== Neurospora crassa crp-6 Small ribosomal subunit protein eS27 ==

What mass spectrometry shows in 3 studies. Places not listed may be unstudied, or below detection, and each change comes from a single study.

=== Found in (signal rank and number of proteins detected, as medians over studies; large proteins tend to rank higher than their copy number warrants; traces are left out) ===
- cultured cells: no. 440 of 3200 (2 studies, 130 to 750)
- mycelium: no. 1500 of 3600 (1 study)
- conidia: no. 1600 of 3600 (1 study)